Protein abundance in wild-type human embryonic stem cells (rows 1–512 of 5124)

Whole-cell lysates of undifferentiated wild-type human embryonic stem cells were digested and profiled by label-free mass spectrometry. These cells serve as the control for a knockout of RBPMS, an RNA-binding protein that the study links to translational control in the pluripotent state and to later lineage decisions.

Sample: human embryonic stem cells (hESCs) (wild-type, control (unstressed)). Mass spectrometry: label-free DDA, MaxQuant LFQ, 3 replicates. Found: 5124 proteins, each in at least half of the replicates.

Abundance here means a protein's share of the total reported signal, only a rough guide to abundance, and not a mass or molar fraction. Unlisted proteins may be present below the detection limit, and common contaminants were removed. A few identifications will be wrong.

| rank | gene | amount (%) |
| --- | --- | --- |
| 1 | ACTG1 | 1.1 |
| 2 | HSP90AB1 | 0.88 |
| 3 | HSPD1 | 0.88 |
| 4 | FLNA | 0.69 |
| 5 | PRKDC | 0.68 |
| 6 | EEF2 | 0.6 |
| 7 | TUBA1B | 0.6 |
| 8 | FASN | 0.57 |
| 9 | KRT8 | 0.55 |
| 10 | H2BC21/H2BC3/H2BC17/… | 0.54 |
| 11 | NPM1 | 0.52 |
| 12 | EEF1A1/EEF1A1P5 | 0.51 |
| 13 | DHX9 | 0.51 |
| 14 | HSPA8 | 0.49 |
| 15 | HSPA5 | 0.48 |
| 16 | HNRNPM | 0.48 |
| 17 | H4C1 | 0.46 |
| 18 | ENO1 | 0.45 |
| 19 | ATP5F1B | 0.44 |
| 20 | HNRNPU | 0.43 |
| 21 | HNRNPA2B1 | 0.43 |
| 22 | HSP90B1 | 0.42 |
| 23 | GAPDH | 0.42 |
| 24 | NCL | 0.41 |
| 25 | CLTC | 0.4 |
| 26 | KRT18 | 0.4 |
| 27 | TUBB4B | 0.39 |
| 28 | MATR3 | 0.38 |
| 29 | H2AC20/H2AC18 | 0.38 |
| 30 | PTBP1 | 0.37 |
| 31 | PKM | 0.37 |
| 32 | HNRNPK | 0.36 |
| 33 | CSE1L | 0.35 |
| 34 | SERPINH1 | 0.34 |
| 35 | MDH2 | 0.34 |
| 36 | XRCC5 | 0.33 |
| 37 | PSAP | 0.32 |
| 38 | TKT | 0.32 |
| 39 | PDIA3 | 0.31 |
| 40 | VCP | 0.3 |
| 41 | SPTAN1 | 0.29 |
| 42 | TOP2A | 0.29 |
| 43 | DDX5 | 0.29 |
| 44 | ILF3 | 0.29 |
| 45 | KPNB1 | 0.29 |
| 46 | PRPF8 | 0.28 |
| 47 | L1TD1 | 0.28 |
| 48 | HSP90AA1 | 0.28 |
| 49 | H3-3A/H3-4/H3-5 | 0.28 |
| 50 | PARP1 | 0.28 |
| 51 | PPIA | 0.28 |
| 52 | LRPPRC | 0.28 |
| 53 | VCL | 0.27 |
| 54 | ATP5F1A | 0.27 |
| 55 | SPTBN1 | 0.27 |
| 56 | HNRNPA1/HNRNPA1L2 | 0.27 |
| 57 | FLNB | 0.26 |
| 58 | PRDX1 | 0.26 |
| 59 | DNMT3B | 0.26 |
| 60 | HNRNPC | 0.26 |
| 61 | RPL4 | 0.26 |
| 62 | LDHB | 0.25 |
| 63 | MYH9 | 0.25 |
| 64 | HSPA9 | 0.25 |
| 65 | SFPQ | 0.24 |
| 66 | TRIM28 | 0.23 |
| 67 | XRCC6 | 0.23 |
| 68 | CCT5 | 0.23 |
| 69 | H1-4 | 0.23 |
| 70 | EIF4A1 | 0.22 |
| 71 | PHB1 | 0.22 |
| 72 | CCT8 | 0.21 |
| 73 | HNRNPL | 0.21 |
| 74 | NONO | 0.21 |
| 75 | GANAB | 0.21 |
| 76 | HNRNPD | 0.21 |
| 77 | ACTN4 | 0.21 |
| 78 | LMNB1 | 0.21 |
| 79 | DYNC1H1 | 0.2 |
| 80 | SNRNP200 | 0.2 |
| 81 | DDX39B | 0.2 |
| 82 | DDX21 | 0.19 |
| 83 | CCT6A | 0.19 |
| 84 | HSPA4 | 0.19 |
| 85 | SF3B1 | 0.19 |
| 86 | PABPC1 | 0.19 |
| 87 | GLO1 | 0.19 |
| 88 | PGK1 | 0.18 |
| 89 | GDI2 | 0.18 |
| 90 | LDHA | 0.18 |
| 91 | KPNA2 | 0.18 |
| 92 | CCT3 | 0.18 |
| 93 | PPIB | 0.18 |
| 94 | RPS2 | 0.18 |
| 95 | TPI1 | 0.17 |
| 96 | YWHAE | 0.17 |
| 97 | MDN1 | 0.17 |
| 98 | PDIA4 | 0.17 |
| 99 | CCT2 | 0.17 |
| 100 | UBA1 | 0.17 |
| 101 | RPSA | 0.17 |
| 102 | RPL7 | 0.17 |
| 103 | PDIA6 | 0.17 |
| 104 | PLEC | 0.17 |
| 105 | RPS3 | 0.17 |
| 106 | RPS7 | 0.16 |
| 107 | HNRNPR | 0.16 |
| 108 | MKI67 | 0.16 |
| 109 | HK1 | 0.16 |
| 110 | GTF2I | 0.16 |
| 111 | CFL1 | 0.16 |
| 112 | NASP | 0.16 |
| 113 | ILF2 | 0.16 |
| 114 | SET/SETSIP | 0.16 |
| 115 | CCT7 | 0.16 |
| 116 | PRDX6 | 0.16 |
| 117 | HSPE1 | 0.16 |
| 118 | PPP1CA | 0.16 |
| 119 | ALDOA | 0.16 |
| 120 | P4HB | 0.15 |
| 121 | RACK1 | 0.15 |
| 122 | RANBP2 | 0.15 |
| 123 | PHB2 | 0.15 |
| 124 | RPL7A | 0.15 |
| 125 | HNRNPH1 | 0.15 |
| 126 | TCP1 | 0.15 |
| 127 | CCT4 | 0.15 |
| 128 | PHGDH | 0.15 |
| 129 | RPS3A | 0.15 |
| 130 | EFTUD2 | 0.15 |
| 131 | CALR | 0.14 |
| 132 | HYOU1 | 0.14 |
| 133 | SLC3A2 | 0.14 |
| 134 | HEATR1 | 0.14 |
| 135 | RPS8 | 0.14 |
| 136 | APOE | 0.14 |
| 137 | RPS27A | 0.14 |
| 138 | RAN | 0.14 |
| 139 | CTSD | 0.14 |
| 140 | TPR | 0.14 |
| 141 | DDX17 | 0.14 |
| 142 | PFN1 | 0.14 |
| 143 | RPS9 | 0.14 |
| 144 | EEF1G | 0.14 |
| 145 | CTNNA1 | 0.14 |
| 146 | IPO5 | 0.14 |
| 147 | AASS | 0.14 |
| 148 | H1-5 | 0.13 |
| 149 | EZR | 0.13 |
| 150 | RPL6 | 0.13 |
| 151 | EIF4A3 | 0.13 |
| 152 | RPLP0/RPLP0P6 | 0.13 |
| 153 | HSD17B4 | 0.13 |
| 154 | DDX3X/DDX3Y | 0.13 |
| 155 | IDH1 | 0.13 |
| 156 | SLC25A6 | 0.13 |
| 157 | AHCY | 0.13 |
| 158 | PAICS | 0.13 |
| 159 | ACLY | 0.13 |
| 160 | YWHAZ | 0.13 |
| 161 | XPO1 | 0.13 |
| 162 | PPP2R1A | 0.13 |
| 163 | ACTC1/ACTA1 | 0.13 |
| 164 | PGD | 0.12 |
| 165 | KRT19 | 0.12 |
| 166 | NME2/NME2P1 | 0.12 |
| 167 | VDAC1 | 0.12 |
| 168 | RPL3 | 0.12 |
| 169 | TUBB | 0.12 |
| 170 | SND1 | 0.12 |
| 171 | RPS4X | 0.12 |
| 172 | MYH10 | 0.12 |
| 173 | HNRNPA3 | 0.12 |
| 174 | IGF2BP1 | 0.12 |
| 175 | PDCD11 | 0.12 |
| 176 | NOP58 | 0.12 |
| 177 | DHX15 | 0.12 |
| 178 | CANX | 0.12 |
| 179 | RPL13 | 0.12 |
| 180 | RPL10A | 0.12 |
| 181 | SHMT2 | 0.12 |
| 182 | NOP56 | 0.11 |
| 183 | PCBP1 | 0.11 |
| 184 | CHD4 | 0.11 |
| 185 | PSIP1 | 0.11 |
| 186 | DKFZp686J1372 | 0.11 |
| 187 | TUBB2B | 0.11 |
| 188 | EIF3A | 0.11 |
| 189 | SYNCRIP | 0.11 |
| 190 | CAND1 | 0.11 |
| 191 | LIN28A | 0.11 |
| 192 | ATP1A1 | 0.11 |
| 193 | ATIC | 0.11 |
| 194 | CYCS | 0.11 |
| 195 | RPL22 | 0.11 |
| 196 | LARS1 | 0.11 |
| 197 | RPS16 | 0.11 |
| 198 | SF3B3 | 0.11 |
| 199 | RPLP2 | 0.11 |
| 200 | RPS12 | 0.11 |
| 201 | SMARCA5 | 0.11 |
| 202 | RSL1D1 | 0.11 |
| 203 | RANGAP1 | 0.1 |
| 204 | PRKCSH | 0.1 |
| 205 | FSCN1 | 0.1 |
| 206 | MYBBP1A | 0.1 |
| 207 | PGAM1 | 0.1 |
| 208 | GNB1 | 0.1 |
| 209 | SNRPD1 | 0.1 |
| 210 | KHDRBS1 | 0.1 |
| 211 | GSTP1 | 0.1 |
| 212 | SRSF1 | 0.1 |
| 213 | RBBP4 | 0.1 |
| 214 | NAT10 | 0.1 |
| 215 | RIF1 | 0.099 |
| 216 | EPRS1 | 0.099 |
| 217 | RPL5 | 0.098 |
| 218 | MCM4 | 0.097 |
| 219 | GPI | 0.097 |
| 220 | ACTN1 | 0.097 |
| 221 | C1QBP | 0.097 |
| 222 | ADAR | 0.096 |
| 223 | TOP1 | 0.096 |
| 224 | TUFM | 0.096 |
| 225 | ELAVL1 | 0.095 |
| 226 | RBMX | 0.095 |
| 227 | MYL6 | 0.095 |
| 228 | PSAT1 | 0.095 |
| 229 | IARS1 | 0.094 |
| 230 | HMGCS1 | 0.094 |
| 231 | LMNB2 | 0.094 |
| 232 | FUS | 0.094 |
| 233 | NOLC1 | 0.094 |
| 234 | RPS19 | 0.093 |
| 235 | MCM3 | 0.093 |
| 236 | DPYSL3 | 0.093 |
| 237 | TARS1 | 0.092 |
| 238 | RPL27 | 0.092 |
| 239 | RPL11 | 0.091 |
| 240 | PSMD2 | 0.091 |
| 241 | DDX18 | 0.09 |
| 242 | PRDX2 | 0.089 |
| 243 | CTSC | 0.089 |
| 244 | SUPT16H | 0.089 |
| 245 | STIP1 | 0.088 |
| 246 | ERP29 | 0.088 |
| 247 | HNRNPDL | 0.088 |
| 248 | MCM5 | 0.087 |
| 249 | RPS11 | 0.087 |
| 250 | VIM | 0.087 |
| 251 | MTHFD1 | 0.086 |
| 252 | LAMB1 | 0.086 |
| 253 | RPLP1 | 0.086 |
| 254 | RCC2 | 0.085 |
| 255 | PRPF19 | 0.085 |
| 256 | MACF1 | 0.085 |
| 257 | MCM6 | 0.085 |
| 258 | NUP93 | 0.085 |
| 259 | ANXA5 | 0.084 |
| 260 | PGRMC1 | 0.084 |
| 261 | MCM7 | 0.084 |
| 262 | HNRNPAB | 0.084 |
| 263 | LAMC1 | 0.083 |
| 264 | RPL18 | 0.083 |
| 265 | DPYSL2 | 0.083 |
| 266 | FDFT1 | 0.083 |
| 267 | IQGAP1 | 0.082 |
| 268 | VDAC2 | 0.082 |
| 269 | PA2G4 | 0.082 |
| 270 | PCBP2 | 0.082 |
| 271 | HSPH1 | 0.082 |
| 272 | NES | 0.081 |
| 273 | CCAR2 | 0.081 |
| 274 | ANXA2/ANXA2P2 | 0.08 |
| 275 | ECHS1 | 0.079 |
| 276 | DBN1 | 0.079 |
| 277 | NAP1L1 | 0.079 |
| 278 | KHSRP | 0.079 |
| 279 | HSD17B10 | 0.078 |
| 280 | RPL23A | 0.078 |
| 281 | RBM14 | 0.078 |
| 282 | RRP12 | 0.078 |
| 283 | HDAC2 | 0.077 |
| 284 | DDB1 | 0.077 |
| 285 | SMARCC1 | 0.077 |
| 286 | MCM2 | 0.076 |
| 287 | RRBP1 | 0.076 |
| 288 | G3BP1 | 0.076 |
| 289 | GCN1 | 0.076 |
| 290 | UGP2 | 0.076 |
| 291 | GART | 0.075 |
| 292 | UCHL1 | 0.075 |
| 293 | AIFM1 | 0.075 |
| 294 | NUMA1 | 0.074 |
| 295 | PRDX4 | 0.074 |
| 296 | RUVBL2 | 0.074 |
| 297 | NUP155 | 0.074 |
| 298 | ATP5PO | 0.073 |
| 299 | SF3B2 | 0.073 |
| 300 | LMNA | 0.072 |
| 301 | RPL24 | 0.072 |
| 302 | TMPO | 0.072 |
| 303 | NUP205 | 0.071 |
| 304 | ACSL4 | 0.071 |
| 305 | FUBP1 | 0.071 |
| 306 | AARS1 | 0.071 |
| 307 | CAPZB | 0.071 |
| 308 | HNRNPA0 | 0.071 |
| 309 | COPA | 0.071 |
| 310 | EIF3B | 0.07 |
| 311 | HSPA1B/HSPA1A | 0.07 |
| 312 | SSB | 0.07 |
| 313 | RPS13 | 0.069 |
| 314 | EEF1D | 0.069 |
| 315 | TOP2B | 0.069 |
| 316 | AP1B1 | 0.069 |
| 317 | GTPBP4 | 0.069 |
| 318 | FKBP4 | 0.068 |
| 319 | EIF4G1 | 0.068 |
| 320 | CTNNB1 | 0.068 |
| 321 | PRMT1 | 0.068 |
| 322 | MARS1 | 0.068 |
| 323 | RUVBL1 | 0.068 |
| 324 | OAT | 0.068 |
| 325 | DDX1 | 0.068 |
| 326 | CALM3/CALM2/CALM1 | 0.068 |
| 327 | RAB11B/RAB11A | 0.068 |
| 328 | PLS3 | 0.068 |
| 329 | PARK7 | 0.068 |
| 330 | JUP | 0.067 |
| 331 | RPL15 | 0.067 |
| 332 | AP2A1 | 0.067 |
| 333 | SRSF7 | 0.067 |
| 334 | U2AF2 | 0.067 |
| 335 | CBX3 | 0.067 |
| 336 | RPL12 | 0.067 |
| 337 | ACTR3 | 0.067 |
| 338 | H2BC14/H2BC15/H2BC9/… | 0.067 |
| 339 | RPS25 | 0.066 |
| 340 | TFRC | 0.066 |
| 341 | DARS1 | 0.066 |
| 342 | SF3A1 | 0.066 |
| 343 | GMPS | 0.066 |
| 344 | CTNND1 | 0.065 |
| 345 | HNRNPF | 0.065 |
| 346 | MSH6 | 0.065 |
| 347 | ALDH18A1 | 0.064 |
| 348 | WDR36 | 0.064 |
| 349 | RPL36 | 0.064 |
| 350 | GARS1 | 0.064 |
| 351 | RPL8 | 0.063 |
| 352 | SMC1A | 0.063 |
| 353 | MTREX | 0.063 |
| 354 | CLIC1 | 0.063 |
| 355 | EIF5A/EIF5AL1 | 0.063 |
| 356 | TMSB4X | 0.063 |
| 357 | STRAP | 0.062 |
| 358 | YARS1 | 0.062 |
| 359 | MSH2 | 0.062 |
| 360 | NOP2 | 0.062 |
| 361 | SRSF3 | 0.062 |
| 362 | PRDX3 | 0.062 |
| 363 | MIF | 0.062 |
| 364 | VARS1 | 0.061 |
| 365 | UTP20 | 0.061 |
| 366 | XRN2 | 0.061 |
| 367 | ESYT1 | 0.061 |
| 368 | IGF2BP3 | 0.061 |
| 369 | POLR2G | 0.061 |
| 370 | KARS1 | 0.061 |
| 371 | FBL | 0.061 |
| 372 | RPS15A | 0.061 |
| 373 | HNRNPUL2 | 0.06 |
| 374 | TJP1 | 0.06 |
| 375 | COX5A | 0.06 |
| 376 | EIF2S3/EIF2S3B | 0.06 |
| 377 | APEX1 | 0.06 |
| 378 | PSPC1 | 0.059 |
| 379 | RBM4 | 0.059 |
| 380 | RPL27A | 0.059 |
| 381 | EPB41L2 | 0.059 |
| 382 | U2AF1 | 0.059 |
| 383 | YWHAG | 0.059 |
| 384 | RPL17 | 0.058 |
| 385 | FABP5 | 0.058 |
| 386 | AP2B1 | 0.058 |
| 387 | RPS6 | 0.058 |
| 388 | TRAP1 | 0.057 |
| 389 | DNMT3A | 0.057 |
| 390 | TNPO1 | 0.057 |
| 391 | HNRNPUL1 | 0.056 |
| 392 | NUP98 | 0.056 |
| 393 | SSRP1 | 0.056 |
| 394 | H2AZ2/H2AZ1 | 0.056 |
| 395 | PSMD1 | 0.056 |
| 396 | PTGES3 | 0.055 |
| 397 | SMARCA4 | 0.055 |
| 398 | SNU13 | 0.055 |
| 399 | RPS5 | 0.055 |
| 400 | TXNDC5 | 0.055 |
| 401 | RPS18 | 0.055 |
| 402 | CKB | 0.055 |
| 403 | IMPDH2 | 0.054 |
| 404 | CBX5 | 0.054 |
| 405 | RPL26/RPL26L1 | 0.054 |
| 406 | HMGB3 | 0.054 |
| 407 | EIF3E | 0.054 |
| 408 | SF3A3 | 0.054 |
| 409 | RPL23 | 0.054 |
| 410 | TPP2 | 0.054 |
| 411 | RTCB | 0.053 |
| 412 | CAD | 0.053 |
| 413 | RPN1 | 0.053 |
| 414 | RAB7A | 0.053 |
| 415 | HNRNPH3 | 0.053 |
| 416 | RPL18A | 0.053 |
| 417 | CEBPZ | 0.053 |
| 418 | RTN4 | 0.053 |
| 419 | RPS14 | 0.053 |
| 420 | MFGE8 | 0.053 |
| 421 | RPL30 | 0.053 |
| 422 | THRAP3 | 0.052 |
| 423 | PSMD3 | 0.052 |
| 424 | PLD3 | 0.052 |
| 425 | MACROH2A1 | 0.052 |
| 426 | TALDO1 | 0.052 |
| 427 | EIF3L | 0.052 |
| 428 | PEBP1 | 0.052 |
| 429 | CAP1 | 0.052 |
| 430 | CLU | 0.051 |
| 431 | SAFB | 0.051 |
| 432 | HMGB1/HMGB1P1 | 0.051 |
| 433 | PCNA | 0.051 |
| 434 | PSMD6 | 0.051 |
| 435 | SRRM2 | 0.051 |
| 436 | RARS1 | 0.051 |
| 437 | EIF3C/EIF3CL | 0.051 |
| 438 | RPL9 | 0.051 |
| 439 | ALDH7A1 | 0.051 |
| 440 | NACA | 0.05 |
| 441 | PDHA1 | 0.05 |
| 442 | DPPA4 | 0.05 |
| 443 | BANF1 | 0.05 |
| 444 | CALU | 0.05 |
| 445 | COPB1 | 0.05 |
| 446 | DEK | 0.05 |
| 447 | ALYREF | 0.05 |
| 448 | YWHAQ | 0.05 |
| 449 | DHCR24 | 0.05 |
| 450 | PSMC2 | 0.05 |
| 451 | SRSF9 | 0.05 |
| 452 | NARS1 | 0.05 |
| 453 | PDHB | 0.049 |
| 454 | PODXL | 0.049 |
| 455 | MAP4 | 0.049 |
| 456 | SLC2A1 | 0.049 |
| 457 | ACIN1 | 0.049 |
| 458 | API5 | 0.049 |
| 459 | PSMC5 | 0.049 |
| 460 | QARS1 | 0.049 |
| 461 | UGGT1 | 0.049 |
| 462 | NOC2L | 0.048 |
| 463 | TXN | 0.048 |
| 464 | ARPC2 | 0.048 |
| 465 | PSMC6 | 0.048 |
| 466 | ALDH1B1 | 0.048 |
| 467 | PSMC3 | 0.047 |
| 468 | ECPAS | 0.047 |
| 469 | CNN2 | 0.047 |
| 470 | EIF6 | 0.047 |
| 471 | RPL14 | 0.047 |
| 472 | GLUD1/GLUD2 | 0.047 |
| 473 | SSBP1 | 0.047 |
| 474 | GPC4 | 0.047 |
| 475 | RPL13A | 0.047 |
| 476 | NUP133 | 0.047 |
| 477 | PSMD11 | 0.047 |
| 478 | RALY | 0.047 |
| 479 | ETFA | 0.046 |
| 480 | NOMO2/NOMO3 | 0.046 |
| 481 | TEX10 | 0.046 |
| 482 | NLN | 0.046 |
| 483 | NID1 | 0.046 |
| 484 | PSMA7 | 0.046 |
| 485 | TARDBP | 0.045 |
| 486 | PSMB1 | 0.045 |
| 487 | PUF60 | 0.045 |
| 488 | BMS1 | 0.045 |
| 489 | ACAT2 | 0.045 |
| 490 | LRRC59 | 0.045 |
| 491 | CNN3 | 0.045 |
| 492 | ATP2A2 | 0.045 |
| 493 | HCFC1 | 0.045 |
| 494 | DAZAP1 | 0.045 |
| 495 | USP7 | 0.045 |
| 496 | FUBP3 | 0.044 |
| 497 | SEPTIN2 | 0.044 |
| 498 | PELP1 | 0.044 |
| 499 | TIMM13 | 0.044 |
| 500 | RPS24 | 0.044 |
| 501 | ST13/ST13P5/ST13P4 | 0.044 |
| 502 | RAB1A | 0.044 |
| 503 | HADHA | 0.043 |
| 504 | SRSF6 | 0.043 |
| 505 | LSS | 0.043 |
| 506 | ACO2 | 0.043 |
| 507 | EIF3F | 0.043 |
| 508 | GOT2 | 0.043 |
| 509 | EIF2S1 | 0.043 |
| 510 | OLA1 | 0.043 |
| 511 | DDX6 | 0.043 |
| 512 | PLXNA1 | 0.043 |

The most abundant proteins are those of a rapidly dividing cell: cytoskeletal actin and tubulin, HSP90 and HSP70 chaperones, translation elongation factors, histones, and many heterogeneous nuclear ribonucleoproteins. L1TD1, an RNA-binding protein characteristic of pluripotent cells, ranks among the top fifty. The simple-epithelial keratins KRT8 and KRT18 are also high, which fits the epithelial-like character of human embryonic stem cell colonies.